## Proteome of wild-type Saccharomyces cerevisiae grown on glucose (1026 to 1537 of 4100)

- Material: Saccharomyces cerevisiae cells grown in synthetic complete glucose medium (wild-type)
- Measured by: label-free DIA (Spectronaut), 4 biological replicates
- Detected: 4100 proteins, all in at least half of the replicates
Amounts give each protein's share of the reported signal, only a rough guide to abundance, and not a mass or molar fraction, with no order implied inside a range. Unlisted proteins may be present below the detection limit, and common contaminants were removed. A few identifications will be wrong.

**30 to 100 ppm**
AAH1; ABD1; ACL4; ACO2; ACP1; ADH2; AFG2; AIM2; AIM21; AIM29; AIM45; AIM6; ALB1; ALG6; AMD1; ANP1; APE4; APL4; APL5; APM3; ARC15; ARC18; ARC40; ARD1.
ARF2; ARG5,6; ARG7; ARL1; ARP5; ASF1; ATG27; ATP15; ATP20; ATP4; ATP7; AVT6; AYR1; BAR1; BAT2; BEM2; BFR2; BLM10; BMS1; BNA1; BNA5; BNA6; BRO1; BUD20.
BUD23; CBF1; CCP1; CCR4; CDC10; CDC11; CDC21; CDC39; CDC73; CHS5; CKA1; CKB1; CKB2; CKI1; CMK2; CMP2; CNA1; CNB1; COX4; COX5B; COY1; CPA1; CPR5; CSL4.
CSR1; CTR9; CTS1; CWH41; CWH43; CYC8; CYM1; CYT1; DAP2; DBP6; DCP2; DDI1; DDR48; DFM1; DIA1; DIM1; DIS3; DJP1; DLD2; DNA2; DNF1; DNM1; DOP1; DPH2.
DSK2; DST1; DTD1; DUT1; EAF1; EAP1; ECM5; EFG1; ELP2; EMC2; EMC5; EMG1; EMP47; EMP70; ENA5; ENB1; END3; ENP2; ENT1; ENT2; ENT3; ENV10; ERG24; ERG25.
ERG26; ERG3; ERG4; ERO1; ERP1; ERP2; ERP4; ERV46; ESBP6; ESF1; ESS1; FES1; FMN1; FMP52; FPR2; FTR1; FUS3; GAD1; GAL83; GCD10; GCR1; GCV1; GDB1; GET2.
GGA2; GGC1; GIP3; GLC8; GLO1; GNP1; GOS1; GPH1; GPI16; GRH1; GRX2; GRX5; GSY2; GTB1; GYP5; HCA4; HEM1; HEM12; HEM13; HFD1; HGH1; HIS5; HOC1; HPA3.
HRP1; HRR25; HSL7; HSP26; IMP4; INP1; IRC22; IRC24; ISW1; KAE1; KEL1; KIN28; KRE2; KRR1; LAA1; LAG1; LAS17; LCB1; LCB2; LCB4; LEO1; LEU9; LOC1; LRP1.
LSC1; LSC2; LSM4; LSO2; LTP1; LYS1; LYS4; MAK11; MAK5; MAP2; MAS1; MCM3; MDH2; MDJ1; MDM20; MDN1; MEF1; MET13; MIA40; MIC10; MIX17; MKC7; MKT1; MMM1.
MMS2; MNN11; MNN2; MOG1; MON1; MOT2; MPC2; MPP10; MRN1; MRP1; MRP4; MRPL13; MSH2; MSN5; MSO1; MTD1; MUK1; MYO3; MYO5; NAB2; NAN1; NAS6; NBR9; NEJ1.
NFS1; NFU1; NIC96; NIF3; NIT3; NMA111; NMT1; NNT1; NOP10; NOP13; NOP14; NOP15; NOP53; NOP9; NPC2; NPL6; NSG1; NTH1; NUC1; NUP133; NUP145; NUP157; NUP159; NUP192.
NUP57; NUP84; NUS1; NVJ2; OLE1; OSH6; OST5; PAL1; PAM18; PBP4; PDR10; PDR17; PDS5; PDX1; PET10; PEX19; PFD1; PGA2; PHB1; PHB2; PHO86; PHO91; PIM1; PIN3.
PIS1; PLP2; PMT4; PNP1; POL5; POM152; POM33; POR2; PPA2; PPH21; PPN1; PPX1; PRC1; PRD1; PRE2; PRO1; PRP5; PRP8; PRR1; PSG1; PTK2; PUF4; PUF6; PUP1.
PUS1; PUS4; PUT2; QCR7; RAP1; RBL2; RCL1; RCN2; RDL2; REB1; REC107; REG1; REP2; RER1; REX2; RFA3; RFC1; RGD3; RHO2; RIM20; RIX1; RMT2; RNQ1; RNT1.
ROT1; ROT2; RPB10; RPB11; RPB3; RPB5; RPB7; RPB9; RPD3; RPE1; RPF1; RPL9B; RPN10; RPO26; RQC2; RRP14; RRP15; RRP43; RRP9; RSC3; RSC8; RTT102; RTT106; SAM3.
SAS10; SBH1; SBH2; SCJ1; SCW10; SDS22; SEC10; SEC22; SEC28; SEC66; SER2; SFB2; SFH1; SFT2; SGD1; SIN3; SKI2; SKI3; SKS1; SLA1; SLA2; SLT2; SMC3; SMD2.
SNF7; SNL1; SNU114; SOP4; SPB1; SPE1; SPN1; SPO14; SPO7; SQT1; SRB2; SRM1; SRO9; SRP101; SRP68; SRP72; SSF1; STE2; STH1; SUR7; SUS1; SVP26; SWH1; TAE1.
TAF12; TAF5; TAN1; TBS1; TCB1; TCB2; TCD2; TED1; TFG1; TFS1; TIM13; TIM44; TIM8; TMA108; TMA16; TOH1; TOP1; TOP2; TPO3; TRL1; TRM3; TRM44; TRM5; TRM82.
TRS31; TRX3; TSC10; TSC13; TSR1; TUM1; TVP18; TWF1; TY1B-ML1; TY2B-DR2; TYR1; UBA4; UBC7; UBC9; UBP1; UBP13; UBP14; UBP15; UBP3; UBX4; UFD1; URA8; URE2; USO1.
UTH1; UTP14; UTP20; UTP22; UTP23; UTR4; VBA4; VMA9; VPS13; VPS21; VPS74; VRP1; WHI3; YBP1; YBR053C; YBR056W; YBR085C-A; YCK1; YCK2; YCR016W; YCR061W; YCR087C-A; YDL086W; YEH1.
YER134C; YFR006W; YGL242C; YGR017W; YGR266W; YIL002W-A; YIP4; YIR035C; YJL055W; YKL069W; YLR257W; YLR361C-A; YLR413W; YME1; YML079W; YMR074C; YMR178W; YMR196W; YOL098C; YOR020W-A; YOR131C; YOR283W; YPK1; YPK2.
YPL108W; YPR172W; YPT6; YRA2; YRB2; YSA1; YSC84; YVH1.